Lipids of the thalamus in 3-week-old C57BL/6N mice (positive-mode LC-MS) (rows 1–313 of 626)

Thalamus was dissected from 3-week-old male and female C57BL/6NCrl mice whose brains had been cleared of blood by saline perfusion. The thalamus is a relay centre between sensory pathways and the cortex and contains substantial white matter. Lipids were extracted with methanol and methyl tert-butyl ether and measured by reversed-phase LC-MS in positive ion mode.

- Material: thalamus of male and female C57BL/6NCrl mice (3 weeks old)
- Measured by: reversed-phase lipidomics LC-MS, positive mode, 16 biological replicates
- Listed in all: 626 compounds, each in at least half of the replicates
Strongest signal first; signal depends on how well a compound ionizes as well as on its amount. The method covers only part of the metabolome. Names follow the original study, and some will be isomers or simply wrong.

- PC 16:0_16:0
- PC 16:0_18:0
- PC 16:0_22:6
- PC 18:0_20:4
- PC 18:1_18:1
- SM 18:1;O2/18:0
- PC 16:0_16:1
- PC 18:0_22:6
- PC 14:0_16:0
- PC 18:1_22:6
- PC 18:1_20:4
- PC O-34:1 or PC P-34:0
- PE 38:6
- PE P-18:1_16:0 or PE O-18:2_16:0
- PC 18:0_20:1
- PC 16:0_20:3
- PE P-36:2 or PE O-36:3
- PC 22:0_18:1
- PC 18:1_20:1
- PC 18:0_22:4
- PE P-36:4 or PE O-36:5
- GlcCer 42:1;O2
- PC 17:0_18:1
- PC 38:2
- PC 16:0_22:4
- PC 18:1_18:2
- PE O-18:1_22:4 or PE P-18:0_22:4
- Cer 18:1;O2/18:0
- PC 20:1_20:1
- PC O-32:0
- PC 18:0_18:0
- PC 16:0_17:1
- PE P-18:1_22:4 or PE O-18:2_22:4
- HexCer 18:1;O2/22:0
- PC O-38:1 or PC P-38:0
- SM 42:2;O2
- PC O-34:0
- PC 15:0_16:0
- Cholesterol
- PE 36:4
- PC 20:1_20:4
- DG 18:0_20:4
- PC 38:3
- PC 18:1_24:1
- PC 16:0_22:5
- PC 24:0_18:1
- PE P-18:1_20:1 or PE O-18:2_20:1
- PC P-32:0 or PC O-32:1
- HexCer 18:0;O2/24:1
- SM 18:1;O2/16:0
- PC 36:1
- Cer 18:2;O2/18:0
- HexCer 18:1;O2/26:5
- HexCer 18:0;O2/22:0
- PC 18:1_20:3
- PE O-37:2 or PE P-37:1
- SM 42:1;O2
- PS 18:0_22:4
- LPC 16:0
- PE P-18:1_20:3 or PE O-18:2_20:3
- SHexCer 18:1;O2/24:1
- HexCer 18:0;O3/21:1;O
- PC O-36:4 or PC P-36:3
- PC O-36:1 or PC P-36:0
- PC 18:0_22:5
- HexCer 18:1;O2/20:0
- PC O-36:2 or PC P-36:1
- PC O-32:1 or PC P-32:0
- Cer 18:1;O2/24:1
- SM 40:2;O2
- PE 18:0_20:3
- PC 16:0_22:0
- PC 17:0_20:4
- Cer 20:1;O2/18:0
- PC 22:0_18:2
- PE P-18:1_20:2 or PE O-18:2_20:2
- PC 42:7
- PC 38:1
- PC 16:0_24:4
- PC 20:4_22:6
- PC 20:0_20:4
- PC 18:0_20:3
- PC 17:0_22:6
- PC O-30:0
- PC 24:0_20:4
- HexCer 18:2;O2/24:1
- SHexCer 18:1;O2/24:0
- PC 37:2
- PC 22:6_22:6
- PE O-40:10 or PE P-40:9
- DG 18:0_18:1
- PC 20:2_20:4
- SM 40:0;O2
- PC 37:1
- PE O-38:6 or PE P-38:5
- PC 17:1_18:1
- PC 18:0_24:4
- HexCer 18:0;O2/18:0
- PE O-39:5 or PE P-39:4
- PC 22:1_18:2
- PC 35:0
- PE P-18:1_22:1 or PE O-18:2_22:1
- DG 34:1
- PC 22:1_20:4
- LPC 18:1
- PC 20:4_20:4
- PI 34:0
- PC 22:0_20:4
- PE O-41:7 or PE P-41:6
- PC 24:0_18:2
- HexCer 18:1;O2/18:0
- HexCer 18:1;O2/23:0
- HexCer 18:1;O2/26:1
- PC 38:4
- PC 24:1_20:4
- PE 18:1_20:3
- PC O-38:5 or PC P-38:4
- PC 16:0_17:0
- PI 40:6
- PE 44:12
- PE O-37:1 or PE P-37:0
- HexCer 18:1;O2/24:0
- PE 18:1_18:2
- SM 18:1;O2/23:0
- DG 16:0_18:1
- PC 14:0_14:0
- PS 40:1
- PE P-36:3 or PE O-36:4
- PC 24:1_18:2
- TG 16:0_18:0_18:1
- PE P-40:1 or PE O-40:2
- PC 18:2_20:4
- Cer 42:1;O2
- DG 18:1_20:4
- PC 16:0_24:0
- PC O-34:2 or PC P-34:1
- TG 16:0_16:0_18:1
- PI 38:4
- PC 37:0
- PE P-16:0_16:1
- PC O-38:4 or PC P-38:3
- HexCer 18:1;O2/25:0
- SM 42:0;O2
- SHexCer 18:1;O2/22:0
- HexCer 37:0;O3
- PC O-39:7 or PC P-39:6
- TG 16:0_18:1_22:6
- HexCer 18:0;O2/22:1
- PC 21:0_18:1
- PE P-20:0_20:4 or PE O-20:1_20:4
- SM 38:0;O2
- PE P-38:0 or PE O-38:1
- DG 16:0_22:6
- TG 16:0_18:0_22:6
- PE P-16:0_24:4 or PE O-16:1_24:4
- TG 16:0_18:1_18:1
- PE 16:1_18:1
- HexCer 18:0;O2/23:0
- PC 16:1_22:6
- PC 40:3
- TG 50:0
- DG 16:0_20:4
- PE P-18:1_22:5 or PE O-18:2_22:5
- PC 16:1_20:4
- PC O-36:0
- PC 36:0
- PC 16:0_18:3
- PE 42:7
- PE 16:0_22:5
- PC P-38:4 or PC O-38:5
- PE O-18:2_20:4 or PE P-18:1_20:4
- SM 36:2;O3
- CAR 18:0
- PC 18:0_24:6
- PC P-38:6 or PC O-38:7
- TG 16:0_16:0_22:6
- PE 16:0_20:3
- HexCer 18:1;O2/22:1
- PC 42:6
- PC O-40:7 or PC P-40:6
- SHexCer 18:1;O2/24:0;O
- HexCer 18:1;O2/24:1
- PC O-36:3 or PC P-36:2
- PC 38:5
- DG 18:1_18:1
- PC 14:0_16:1
- TG 14:0_16:0_18:0
- Cer 40:1;O2
- PC 36:2
- SM 36:1;O2
- PC 23:0_18:1
- PS 40:2
- PC 41:2
- PC 26:1_20:4
- PE O-42:9 or PE P-42:8
- PE P-18:0_24:5 or PE O-18:1_24:5
- HexCer d41:2
- HexCer 19:1;O2/24:1
- PS 38:2
- PS 38:5
- PC 44:2
- LPE 18:0
- PE O-40:6 or PE O-40:7
- PC 36:5
- PE 42:10
- DG 18:0_22:6
- PC 42:5
- PC 18:2_18:2
- HexCer 18:0;O2/24:0
- PC 32:2
- SM 40:0;O3
- HexCer 18:1;O2/16:0
- Sphingosine
- SM 38:0;O3
- PE 19:0_18:1
- PE 17:0_20:4
- PC 39:2
- PE P-38:5 or PE O-38:6
- TG 16:0_22:6_22:6
- Cer 18:1;O2/24:0
- PE 17:0_18:1
- DG 18:0_20:1
- DG 18:0_20:3
- PC P-38:5 or PC O-38:6
- HexCer 18:1;O2/26:0
- SM 34:0;O2
- PC 34:0
- PC O-38:2 or PC P-38:1
- PE O-41:4 or PE P-41:3
- CAR 14:0
- PC O-36:6 or PC P-36:5
- PC 40:7
- Cer 41:1;O2
- PE P-37:1 or PE O-37:2
- PE O-33:1 or PE P-33:0
- Cer 18:0;O2/22:0
- DG 24:0_18:1
- DG 18:1_20:1
- PE 40:7
- PC 35:2
- TG 18:0_18:1_18:1
- SHexCer 18:1;O2/24:2
- SHexCer 18:1;O2/24:1;O
- HexCer 18:2;O2/22:0
- SM 18:2;O2/20:0
- PE P-40:3 or PE O-40:4
- SM 42:0;O3
- HexCer 18:2;O2/18:0
- PC 14:0_20:4
- PC 42:9
- HexCer 18:0;O2/20:0
- Cer 18:1;O2/16:0
- SM 42:1;O3
- PS 42:2
- PE O-35:2 or PE P-35:1
- PE O-39:1 or PE P-39:0
- TG 16:0_18:1_20:4
- PG 18:2_18:2
- TG 16:0_18:0_20:4
- TG 18:0_18:1_18:2
- TG 16:0_18:0_20:1
- PC 44:7
- PS 38:3
- PC 36:4
- DG 22:0_18:1
- PC 39:4
- DG 18:0_18:2
- SHexCer 18:0;O2/24:1
- PC 39:5
- PE 41:6
- PC 41:6
- PC 44:1
- PE 16:1_20:4
- PC 37:4
- PC 34:3
- HexCer 18:1;O2/18:1
- TG 16:0_20:4_22:6
- TG 18:0_18:1_22:6
- DG 16:0_16:0
- TG 18:0_18:1_20:4
- TG 16:0_18:1_18:2
- Cer 18:2;O2/24:1
- SHexCer 18:1;O2/22:1
- PC 42:4
- PC O-38:3 or PC P-38:2
- LPC 24:0
- SM 39:1;O2
- PC O-40:4 or PC P-40:3
- PS 40:7
- PC 14:0_22:6
- PE 40:6
- PE 40:3
- PE O-36:4 or PE P-36:3
- SM 43:1;O2
- PC P-34:2 or PC O-34:3
- PE O-40:5 or PE P-40:4
- HexCer d42:3
- PE P-18:1_24:1 or PE O-18:2_24:1
- PE 42:5
- PC 37:7
- PS 42:1
- CAR 20:4
- LPE O-18:1 or LPE P-18:0
- Sphinganine
- TG 16:0_16:1_18:1
- Cer 18:2;O2/20:0
- Sphingosine 20:1
- PI-Cer d35:0;O
- BMP 22:6_22:6
- SM 44:2;O2
- PC 46:10
- DG 18:1_22:1
- SM 40:4;O3

Phosphatidylcholines lead the ranking, followed by sphingomyelin SM 18:1;O2/18:0 and PC species carrying docosahexaenoic or arachidonic acid. Myelin-associated lipids appear in the upper ranks, including plasmalogen PE, hexosylceramides with 22–24-carbon chains and sulfatides. Positive-mode detection under-represents anionic phospholipids.